CELE_Y69A2AR.16 (Exportin-4) in Caenorhabditis elegans

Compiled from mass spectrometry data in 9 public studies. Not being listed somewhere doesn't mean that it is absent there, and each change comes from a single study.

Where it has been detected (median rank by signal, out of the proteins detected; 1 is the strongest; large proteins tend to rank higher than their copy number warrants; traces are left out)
- larva; rank 1600 of 3300 (1 study)
- dauer larva; rank 1600 of 3100 (1 study)
- whole animal; rank 2700 of 5500 (2 studies, 2200 to 3300)
- young adult; rank 3000 of 5400 (1 study)
- whole body; rank 3200 of 5100 (3 studies, 2500 to 3200)

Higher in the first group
- insoluble fraction of lysate from non-synchronized hsp-17 deletion Caenorhabditis elegans heated at 37 °C | added Sip1 vs no added chaperone | 2.6× (n=4)

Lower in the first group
- whole adult C. elegans worms | day 5 vs day 1 of adulthood, wild type | 5.9× (n=4)
- whole adult C. elegans worms | daf-2(e1370) vs wild type, both at day 15 of adulthood | 6.6× (n=4)